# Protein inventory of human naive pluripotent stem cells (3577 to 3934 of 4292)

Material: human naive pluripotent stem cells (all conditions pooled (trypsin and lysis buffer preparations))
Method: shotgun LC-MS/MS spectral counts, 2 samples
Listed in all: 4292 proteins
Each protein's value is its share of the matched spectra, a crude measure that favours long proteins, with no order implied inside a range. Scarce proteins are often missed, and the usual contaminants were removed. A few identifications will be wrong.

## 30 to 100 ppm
sn-1-specific diacylglycerol lipase ABHD11 (ABHD11) [Q8NFV4]; Tyrosine-protein kinase ABL1 (ABL1) [P00519]; Active breakpoint cluster region-related protein (ABR) [Q12979]; Acyl-coenzyme A thioesterase 2, mitochondrial (ACOT2/ACOT1) [P49753]; Long-chain-fatty-acid--CoA ligase 4 (ACSL4) [O60488]; Acylphosphatase-1 (ACYP1) [P07311]; Adenosine kinase (ADK) [P55263]; Actin filament-associated protein 1 (AFAP1) [Q8N556]; N(4)-(beta-N-acetylglucosaminyl)-L-asparaginase (AGA) [P20933]; A-kinase anchor protein 10, mitochondrial (AKAP10) [O43572]; Delta-aminolevulinic acid dehydratase (ALAD) [P13716]; Dol-P-Man:Man(5)GlcNAc(2)-PP-Dol alpha-1,3-mannosyltransferase (ALG3) [Q92685]; Dolichyl-phosphate beta-glucosyltransferase (ALG5) [Q9Y673]; Dolichyl pyrophosphate Man9GlcNAc2 alpha-1,3-glucosyltransferase (ALG6) [Q9Y672]; Alpha-1,2-mannosyltransferase ALG9 (ALG9) [Q9H6U8]; Nucleic acid dioxygenase ALKBH1 (ALKBH1) [Q13686]; Angiomotin-like protein 2 (AMOTL2) [Q9Y2J4]; Anaphase-promoting complex subunit 10 (ANAPC10) [Q9UM13]; AP-1 complex subunit sigma-1A (AP1S1) [P61966]; AP-3 complex subunit beta-1 (AP3B1) [O00203]; AP-3 complex subunit sigma-1 (AP3S1) [Q92572]; Aprataxin (APTX) [Q7Z2E3].
Arfaptin-2 (ARFIP2) [P53365]; Arginine and glutamate-rich protein 1 (ARGLU1) [Q9NWB6]; Rho guanine nucleotide exchange factor 5 (ARHGEF5) [Q12774]; AT-rich interactive domain-containing protein 1B (ARID1B) [Q8NFD5]; Protein ARK2N (ARK2N) [Q96B23]; ADP-ribosylation factor-like protein 8B (ARL8B) [Q9NVJ2]; Beta-arrestin-1 (ARRB1) [P49407]; Arsenite methyltransferase (AS3MT) [Q9HBK9]; Histone chaperone ASF1A (ASF1A) [Q9Y294]; Probable bifunctional dTTP/UTP pyrophosphatase/methyltransferase protein (ASMTL) [O95671]; Serine-protein kinase ATM (ATM) [Q13315]; ATP synthase F(0) complex subunit e, mitochondrial (ATP5ME) [P56385]; Methylglutaconyl-CoA hydratase, mitochondrial (AUH) [Q13825]; Galactosylgalactosylxylosylprotein 3-beta-glucuronosyltransferase 3 (B3GAT3) [O94766]; BAG family molecular chaperone regulator 4 (BAG4) [O95429]; BRCA1-associated RING domain protein 1 (BARD1) [Q99728]; B-cell CLL/lymphoma 9 protein (BCL9) [O00512]; RecQ-like DNA helicase BLM (BLM) [P54132]; Golgin-45 (BLZF1) [Q9H2G9]; Biorientation of chromosomes in cell division protein 1 (BOD1) [Q96IK1]; BRI3-binding protein (BRI3BP) [Q8WY22]; Breast cancer metastasis-suppressor 1-like protein (BRMS1L) [Q5PSV4].
BRO1 domain-containing protein BROX (BROX) [Q5VW32]; Bromodomain and PHD finger-containing protein 3 (BRPF3) [Q9ULD4]; UPF0696 protein C11orf68 (C11orf68) [Q9H3H3]; Uncharacterized protein C11orf98 (C11orf98) [E9PRG8]; CaM kinase-like vesicle-associated protein (CAMKV) [Q8NCB2]; Caspase recruitment domain-containing protein 19 (CARD19) [Q96LW7]; Coiled-coil and C2 domain-containing protein 1B (CC2D1B) [Q5T0F9]; Coiled-coil domain-containing protein 134 (CCDC134) [Q9H6E4]; Coiled-coil domain-containing protein 27 (CCDC27) [Q2M243]; Girdin (CCDC88A) [Q3V6T2]; Cyclin-A2 (CCNA2) [P20248]; CD63 antigen (CD63) [P08962]; Cell division cycle protein 20 homolog (CDC20) [Q12834]; Ubiquitin-conjugating enzyme E2 R1 (CDC34) [P49427]; Hsp90 co-chaperone Cdc37-like 1 (CDC37L1) [Q7L3B6]; Serine/threonine-protein kinase MRCK beta (CDC42BPB) [Q9Y5S2]; Cell division cycle-associated protein 2 (CDCA2) [Q69YH5]; CDP-diacylglycerol--inositol 3-phosphatidyltransferase (CDIPT) [O14735]; Cyclin-dependent kinase inhibitor 1C (CDKN1C) [P49918]; Centromere protein H (CENPH) [Q9H3R5]; Centrin-3 (CETN3) [O15182]; Chromodomain-helicase-DNA-binding protein 2 (CHD2) [O14647].
Carbohydrate sulfotransferase 14 (CHST14) [Q8NCH0]; Cytosolic iron-sulfur assembly component 2A (CIAO2A) [Q9H5X1]; Calcium and integrin-binding protein 1 (CIB1) [Q99828]; Protein CIP2A (CIP2A) [Q8TCG1]; Carboxymethylenebutenolidase homolog (CMBL) [Q96DG6]; COX assembly mitochondrial protein homolog (CMC1) [Q7Z7K0]; CCR4-NOT transcription complex subunit 2 (CNOT2) [Q9NZN8]; Protein canopy homolog 4 (CNPY4) [Q8N129]; Protein cordon-bleu (COBL) [O75128]; Collagen alpha-1(IV) chain (COL4A1/COL4A5) [P02462]; Collagen alpha-2(V) chain (COL5A2) [P05997]; COMM domain-containing protein 10 (COMMD10) [Q9Y6G5]; Cysteine-rich protein 1 (CRIP1) [P50238]; Alpha-crystallin B chain (CRYAB) [P02511]; Casein kinase I isoform epsilon (CSNK1E) [P49674]; CTTNBP2 N-terminal-like protein (CTTNBP2NL) [Q9P2B4]; Pre-mRNA-splicing factor CWC22 homolog (CWC22) [Q9HCG8]; CXXC-type zinc finger protein 1 (CXXC1) [Q9P0U4]; Lanosterol 14-alpha demethylase (CYP51A1) [Q16850]; Deoxycytidine kinase (DCK) [P27707]; mRNA-decapping enzyme 1A (DCP1A) [Q9NPI6]; DENN domain-containing protein 10 (DENND10) [Q8TCE6].
Diacylglycerol O-acyltransferase 1 (DGAT1) [O75907]; Probable ATP-dependent RNA helicase DHX34 (DHX34) [Q14147]; DNA replication ATP-dependent helicase/nuclease DNA2 (DNA2) [P51530]; DnaJ homolog subfamily C member 10 (DNAJC10) [Q8IXB1]; DnaJ homolog subfamily C member 16 (DNAJC16) [Q9Y2G8]; DnaJ homolog subfamily C member 17 (DNAJC17) [Q9NVM6]; Dedicator of cytokinesis protein 6 (DOCK6) [Q96HP0]; Kinetochore-associated protein DSN1 homolog (DSN1) [Q9H410]; tRNA-dihydrouridine(20) synthase [NAD(P)+]-like (DUS2) [Q9NX74]; Dual specificity protein phosphatase 12 (DUSP12) [Q9UNI6]; Protein ecdysoneless homolog (ECD) [O95905]; Ethylmalonyl-CoA decarboxylase (ECHDC1) [Q9NTX5]; Erythroid differentiation-related factor 1 (EDRF1) [Q3B7T1]; Polycomb protein EED (EED) [O75530]; Selenocysteine-specific elongation factor (EEFSEC) [P57772]; Eukaryotic translation initiation factor 2D (EIF2D) [P41214]; Eukaryotic translation initiation factor 4E type 2 (EIF4E2) [O60573]; Eukaryotic translation initiation factor 4E transporter (EIF4ENIF1) [Q9NRA8]; Elongin-B (ELOB) [Q15370]; Elongator complex protein 2 (ELP2) [Q6IA86]; E1A-binding protein p400 (EP400) [Q96L91]; Epsin-2 (EPN2) [O95208].
GTPase Era, mitochondrial (ERAL1) [O75616]; General transcription and DNA repair factor IIH helicase subunit XPD (ERCC2) [P18074]; Endoplasmic reticulum-Golgi intermediate compartment protein 3 (ERGIC3) [Q9Y282]; Glutamate-rich protein 5 (ERICH5) [Q6P6B1]; N-acetyltransferase ESCO1 (ESCO1) [Q5FWF5]; Exocyst complex component 7 (EXOC7) [Q9UPT5]; Exosome complex component CSL4 (EXOSC1) [Q9Y3B2]; Constitutive coactivator of PPAR-gamma-like protein 2 (FAM120C) [Q9NX05]; Glycosaminoglycan xylosylkinase (FAM20B) [O75063]; Protein FAM221A (FAM221A) [A4D161]; Fatty acyl-CoA reductase 1 (FAR1) [Q8WVX9]; Fructose-1,6-bisphosphatase 1 (FBP1) [P09467]; F-box/LRR-repeat protein 20 (FBXL20) [Q96IG2]; F-box only protein 7 (FBXO7) [Q9Y3I1]; FHF complex subunit HOOK interacting protein 2A (FHIP2A) [Q5W0V3]; Four and a half LIM domains protein 1 (FHL1) [Q13642]; FLYWCH family member 2 (FLYWCH2) [Q96CP2]; Protein farnesyltransferase subunit beta (FNTB) [P49356]; FAD-dependent oxidoreductase domain-containing protein 1 (FOXRED1) [Q96CU9]; tRNA (cytidine(32)/guanosine(34)-2'-O)-methyltransferase (FTSJ1) [Q9UET6]; Frizzled-5 (FZD5) [Q13467]; Gamma-aminobutyric acid receptor-associated protein-like 2 (GABARAPL2) [P60520].
Gigaxonin (GAN) [Q9H2C0]; Glutamyl-tRNA(Gln) amidotransferase subunit C, mitochondrial (GATC) [O43716]; Guanine deaminase (GDA) [Q9Y2T3]; Gamma-glutamyl hydrolase (GGH) [Q92820]; ARF GTPase-activating protein GIT2 (GIT2) [Q14161]; GMP reductase 2 (GMPR2) [Q9P2T1]; Guanine nucleotide-binding protein G(q) subunit alpha (GNAQ) [P50148]; N-acetylglucosamine-1-phosphotransferase subunits alpha/beta (GNPTAB) [Q3T906]; Glycerol-3-phosphate acyltransferase 4 (GPAT4) [Q86UL3]; Glutathione peroxidase 7 (GPX7) [Q96SL4]; Glutathione reductase, mitochondrial (GSR) [P00390]; General transcription factor IIH subunit 2-like protein (GTF2H2C) [Q6P1K8]; Histone H1.3 (H1-3) [P16402]; HAUS augmin-like complex subunit 6 (HAUS6) [Q7Z4H7]; HAUS augmin-like complex subunit 8 (HAUS8) [Q9BT25]; E3 ISG15--protein ligase HERC5 (HERC5) [Q9UII4]; Huntingtin-interacting protein 1 (HIP1) [O00291]; HLA class I histocompatibility antigen, A alpha chain (HLA-A) [P04439]; Histone PARylation factor 1 (HPF1) [Q9NWY4]; HCLS1-binding protein 3 (HS1BP3) [Q53T59]; Heparan sulfate 2-O-sulfotransferase 1 (HS2ST1) [Q7LGA3]; Protein HTATIP2 (HTATIP2) [Q9BUP3].
Immunoglobulin superfamily member 3 (IGSF3) [O75054]; Protein IMPACT (IMPACT) [Q9P2X3]; Chromatin-remodeling ATPase INO80 (INO80) [Q9ULG1]; Integrator complex subunit 2 (INTS2) [Q9H0H0]; Interferon regulatory factor 2-binding protein 2 (IRF2BP2) [Q7Z5L9]; Probable E3 ubiquitin-protein ligase IRF2BPL (IRF2BPL) [Q9H1B7]; Iron-sulfur cluster assembly 1 homolog, mitochondrial (ISCA1) [Q9BUE6]; Isochorismatase domain-containing protein 1 (ISOC1) [Q96CN7]; Integrin beta-5 (ITGB5) [P18084]; Tyrosine-protein kinase JAK1 (JAK1) [P23458]; Transcription factor JunD (JUND) [P17535]; Kelch-like ECH-associated protein 1 (KEAP1) [Q14145]; LINE-1 retrotransposable element ORF1 protein (L1RE1) [Q9UN81]; EKC/KEOPS complex subunit LAGE3 (LAGE3) [Q14657]; Laminin subunit alpha-5 (LAMA5) [O15230]; Glutathione S-transferase LANCL1 (LANCL1) [O43813]; Lipid droplet-associated hydrolase (LDAH) [Q9H6V9]; LIM and senescent cell antigen-like-containing domain protein 1 (LIMS1) [P48059]; VIP36-like protein (LMAN2L) [Q9H0V9]; Lipase maturation factor 2 (LMF2) [Q9BU23]; Lysophospholipid acyltransferase LPCAT4 (LPCAT4) [Q643R3]; U6 snRNA-associated Sm-like protein LSm6 (LSM6) [P62312].
Mitochondrial assembly of ribosomal large subunit protein 1 (MALSU1) [Q96EH3]; Beta-mannosidase (MANBA) [O00462]; Mesencephalic astrocyte-derived neurotrophic factor (MANF) [P55145]; Mitogen-activated protein kinase kinase kinase kinase 4 (MAP4K4) [O95819]; Mitogen-activated protein kinase 14 (MAPK14) [Q16539]; E3 ubiquitin-protein ligase MARCHF5 (MARCHF5) [Q9NX47]; Methionine--tRNA ligase, mitochondrial (MARS2) [Q96GW9]; Mediator of RNA polymerase II transcription subunit 10 (MED10) [Q9BTT4]; Mediator of RNA polymerase II transcription subunit 17 (MED17) [Q9NVC6]; Mediator of RNA polymerase II transcription subunit 27 (MED27) [Q6P2C8]; Mediator of RNA polymerase II transcription subunit 29 (MED29) [Q9NX70]; Mediator of RNA polymerase II transcription subunit 30 (MED30) [Q96HR3]; Maternal embryonic leucine zipper kinase (MELK) [Q14680]; Protein MEMO1 (MEMO1) [Q9Y316]; RNA-binding E3 ubiquitin-protein ligase MEX3C (MEX3C) [Q5U5Q3]; Mid1-interacting protein 1 (MID1IP1) [Q9NPA3]; Mesoderm induction early response protein 1 (MIER1) [Q8N108]; Ubiquitin carboxyl-terminal hydrolase MINDY-2 (MINDY2) [Q8NBR6]; E3 ubiquitin-protein ligase makorin-1 (MKRN1) [Q9UHC7]; Multiple myeloma tumor-associated protein 2 (MMTAG2) [Q9BU76]; MOB kinase activator 2 (MOB2) [Q70IA6]; MOB-like protein phocein (MOB4) [Q9Y3A3].
rRNA methyltransferase 2, mitochondrial (MRM2) [Q9UI43]; Large ribosomal subunit protein bL21m (MRPL21) [Q7Z2W9]; Large ribosomal subunit protein uL23m (MRPL23) [Q16540]; Large ribosomal subunit protein bL34m (MRPL34) [Q9BQ48]; Large ribosomal subunit protein mL51 (MRPL51) [Q4U2R6]; Microtubule cross-linking factor 1 (MTCL1) [Q9Y4B5]; Mitochondrial fission process protein 1 (MTFP1) [Q9UDX5]; Poly(A) RNA polymerase, mitochondrial (MTPAP) [Q9NVV4]; Multivesicular body subunit 12A (MVB12A) [Q96EY5]; Diphosphomevalonate decarboxylase (MVD) [P53602]; Mevalonate kinase (MVK) [Q03426]; Myosin-4 (MYH4) [Q9Y623]; N-alpha-acetyltransferase 35, NatC auxiliary subunit (NAA35) [Q5VZE5]; H/ACA ribonucleoprotein complex non-core subunit NAF1 (NAF1) [Q96HR8]; Neuron navigator 1 (NAV1) [Q8NEY1]; Nuclear cap-binding protein subunit 2 (NCBP2) [P52298]; NCK-interacting protein with SH3 domain (NCKIPSD) [Q9NZQ3]; Nuclear receptor coactivator 3 (NCOA3) [Q9Y6Q9]; NADH dehydrogenase [ubiquinone] 1 alpha subcomplex subunit 2 (NDUFA2) [O43678]; NFATC2-interacting protein (NFATC2IP) [Q8NCF5]; NPC intracellular cholesterol transporter 2 (NPC2) [P61916]; GTPase NRas (NRAS) [P01111].
Nuclear speckle splicing regulatory protein 1 (NSRP1) [Q9H0G5]; Numb-like protein (NUMBL) [Q9Y6R0]; Occludin (OCLN) [Q16625]; Serine/threonine-protein kinase PAK 4 (PAK4) [O96013]; Partitioning defective 6 homolog beta (PARD6B) [Q9BYG5]; Protein PAT1 homolog 1 (PATL1) [Q86TB9]; PDZ and LIM domain protein 7 (PDLIM7) [Q9NR12]; 3-phosphoinositide-dependent protein kinase 1 (PDPK1) [O15530]; Podoplanin (PDPN) [Q86YL7]; Chronophin (PDXP) [Q96GD0]; Paternally-expressed gene 3 protein (PEG3) [Q9GZU2]; Protein pelota homolog (PELO) [Q9BRX2]; Peroxisomal ATPase PEX1 (PEX1) [O43933]; Prefoldin subunit 4 (PFDN4) [Q9NQP4]; PHD finger protein 10 (PHF10) [Q8WUB8]; E3 SUMO-protein ligase PIAS4 (PIAS4) [Q8N2W9]; Serine/threonine-protein kinase N2 (PKN2) [Q16513]; Plakophilin-2 (PKP2) [Q99959]; 1-phosphatidylinositol 4,5-bisphosphate phosphodiesterase gamma-2 (PLCG2) [P16885]; 5'-3' exonuclease PLD3 (PLD3) [Q8IV08]; Phosphomannomutase 1 (PMM1) [Q92871]; Pyridoxine-5'-phosphate oxidase (PNPO) [Q9NVS9].
Protein O-glucosyltransferase 2 (POGLUT2) [Q6UW63]; DNA-directed RNA polymerase III subunit RPC6 (POLR3F) [Q9H1D9]; Proteasome maturation protein (POMP) [Q9Y244]; Phosphopantothenate--cysteine ligase (PPCS) [Q9HAB8]; Protein phosphatase 1 regulatory subunit 21 (PPP1R21) [Q6ZMI0]; 5'-AMP-activated protein kinase subunit beta-1 (PRKAB1) [Q9Y478]; cAMP-dependent protein kinase type I-alpha regulatory subunit (PRKAR1A) [P10644]; cAMP-dependent protein kinase type II-beta regulatory subunit (PRKAR2B) [P31323]; Pre-mRNA-splicing factor 38B (PRPF38B) [Q5VTL8]; Proline-rich protein 12 (PRR12) [Q9ULL5]; Proline/serine-rich coiled-coil protein 1 (PSRC1) [Q6PGN9]; Receptor-type tyrosine-protein phosphatase eta (PTPRJ) [Q12913]; Pituitary tumor-transforming gene 1 protein-interacting protein (PTTG1IP) [P53801]; Paxillin (PXN) [P49023]; Pygopus homolog 2 (PYGO2) [Q9BRQ0]; Ras-related protein Rab-3D (RAB3D) [O95716]; Rab5 GDP/GTP exchange factor (RABGEF1) [Q9UJ41]; Ras-related protein Rap-2c (RAP2C) [Q9Y3L5]; (Bos taurus) similar to endopin 2B (REFSEQ:XP_001252647); RANBP2-like and GRIP domain-containing protein 8 (RGPD8) [O14715]; GTP-binding protein Rheb (RHEB) [Q15382]; Ribonuclease H1 (RNASEH1) [O60930].
Ribonuclease H2 subunit C (RNASEH2C) [Q8TDP1]; E3 ubiquitin-protein ligase RNF138 (RNF138) [Q8WVD3]; Ribulose-phosphate 3-epimerase (RPE) [Q96AT9]; Active regulator of SIRT1 (RPS19BP1) [Q86WX3]; Ras-related GTP-binding protein A (RRAGA) [Q7L523]; Ras suppressor protein 1 (RSU1) [Q15404]; Protein S100-P (S100P) [P25815]; Sterile alpha motif domain-containing protein 1 (SAMD1) [Q6SPF0]; Histone deacetylase complex subunit SAP130 (SAP130) [Q9H0E3]; Selenocysteine insertion sequence-binding protein 2 (SECISBP2) [Q96T21]; Serine incorporator 1 (SERINC1) [Q9NRX5]; Pigment epithelium-derived factor (SERPINF1) [P36955]; Histone-lysine N-methyltransferase SETD2 (SETD2) [Q9BYW2]; SAGA-associated factor 29 (SGF29) [Q96ES7]; SH3 domain-binding protein 4 (SH3BP4) [Q9P0V3]; SIN3-HDAC complex-associated factor (SINHCAF) [Q9NP50]; Signal-induced proliferation-associated 1-like protein 2 (SIPA1L2) [Q9P2F8]; Solute carrier family 25 member 44 (SLC25A44) [Q96H78]; Solute carrier family 38 member 10 (SLC38A10) [Q9HBR0]; Neutral amino acid transporter 9 (SLC38A9) [Q8NBW4]; Sodium-dependent multivitamin transporter (SLC5A6) [Q9Y289]; Sarcolemmal membrane-associated protein (SLMAP) [Q14BN4].
Telomerase-binding protein EST1A (SMG6) [Q86US8]; Sorting nexin-7 (SNX7) [Q9UNH6]; Vinexin (SORBS3) [O60504]; Sortilin (SORT1) [Q99523]; Transcription factor Sp1 (SP1) [P08047]; Spermatogenesis-associated serine-rich protein 2 (SPATS2) [Q86XZ4]; 28S rRNA (uridine-N(3))-methyltransferase (SPOUT1) [Q5T280]; STING ER exit protein (STEEP1) [Q9H5V9]; Syntaxin-18 (STX18) [Q9P2W9]; Syntaxin-4 (STX4) [Q12846]; Syntaxin-6 (STX6) [O43752]; Syntaxin-binding protein 1 (STXBP1) [P61764]; Surfeit locus protein 1 (SURF1) [Q15526]; Pre-mRNA-splicing factor SYF2 (SYF2) [O95926]; Transcription initiation factor TFIID subunit 12 (TAF12) [Q16514]; Phosphatidate cytidylyltransferase, mitochondrial (TAMM41) [Q96BW9]; TBC1 domain family member 22A (TBC1D22A) [Q8WUA7]; Transcription factor 20 (TCF20) [Q9UGU0]; Tyrosine-protein kinase Tec (TEC) [P42680]; Telomeric repeat-binding factor 2 (TERF2) [Q15554]; Homeobox protein TGIF1 (TGIF1) [Q15583]; Protein timeless homolog (TIMELESS) [Q9UNS1].
Mitochondrial import inner membrane translocase subunit Tim10 B (TIMM10B) [Q9Y5J6]; Mitochondrial import inner membrane translocase subunit Tim29 (TIMM29) [Q9BSF4]; Tubulointerstitial nephritis antigen-like (TINAGL1) [Q9GZM7]; TIMELESS-interacting protein (TIPIN) [Q9BVW5]; Transducin-like enhancer protein 1 (TLE1) [Q04724]; Calcium load-activated calcium channel (TMCO1) [Q9UM00]; Transmembrane protein 33 (TMEM33) [P57088]; Thiol S-methyltransferase TMT1A (TMT1A) [Q9H8H3]; Transmembrane and ubiquitin-like domain-containing protein 1 (TMUB1) [Q9BVT8]; Tumor necrosis factor alpha-induced protein 8 (TNFAIP8) [O95379]; DNA topoisomerase I, mitochondrial (TOP1MT) [Q969P6]; Torsin-3A (TOR3A) [Q9H497]; Trafficking protein particle complex subunit 3 (TRAPPC3) [O43617]; Pachytene checkpoint protein 2 homolog (TRIP13) [Q15645]; Activating signal cointegrator 1 (TRIP4) [Q15650]; tRNA dimethylallyltransferase (TRIT1) [Q9H3H1]; tRNA (guanine(37)-N(1))-methyltransferase (TRMT5) [Q32P41]; Hamartin (TSC1) [Q92574]; Tuberin (TSC2) [P49815]; TSC22 domain family protein 2 (TSC22D2) [O75157]; Thiosulfate:glutathione sulfurtransferase (TSTD1) [Q8NFU3]; Tetratricopeptide repeat protein 27 (TTC27) [Q6P3X3].
TELO2-interacting protein 1 homolog (TTI1) [O43156]; Ubiquitin-conjugating enzyme E2 A (UBE2A) [P49459]; Ubiquitin-conjugating enzyme E2 H (UBE2H) [P62256]; Uridine-cytidine kinase 1 (UCK1) [Q9HA47]; Upstream stimulatory factor 1 (USF1) [P22415]; Ubiquitin carboxyl-terminal hydrolase 22 (USP22) [Q9UPT9]; Ubiquitin carboxyl-terminal hydrolase 47 (USP47) [Q96K76]; Vasodilator-stimulated phosphoprotein (VASP) [P50552]; Intermembrane lipid transfer protein VPS13C (VPS13C) [Q709C8]; Vacuolar protein sorting-associated protein 18 homolog (VPS18) [Q9P253]; VPS35 endosomal protein-sorting factor-like (VPS35L) [Q7Z3J2]; Vacuolar protein sorting-associated protein 51 homolog (VPS51) [Q9UID3]; Wee1-like protein kinase (WEE1) [P30291]; WAS/WASL-interacting protein family member 3 (WIPF3) [A6NGB9]; ATPase WRNIP1 (WRNIP1) [Q96S55]; DNA repair protein complementing XP-C cells (XPC) [Q01831]; DNA repair protein XRCC4 (XRCC4) [Q13426]; Protein YIF1B (YIF1B) [Q5BJH7]; Protein YIPF3 (YIPF3) [Q9GZM5]; Protein YIPF5 (YIPF5) [Q969M3]; Zinc finger and BTB domain-containing protein 21 (ZBTB21) [Q9ULJ3]; Protein archease (ZBTB8OS) [Q8IWT0].
Zinc finger FYVE domain-containing protein 9 (ZFYVE9) [O95405]; Zinc finger matrin-type protein 2 (ZMAT2) [Q96NC0]; Zinc finger protein 330 (ZNF330) [Q9Y3S2]; Zinc finger protein 574 (ZNF574) [Q6ZN55]; Zinc finger protein 728 (ZNF728) [P0DKX0]; Protein zwilch homolog (ZWILCH) [Q9H900].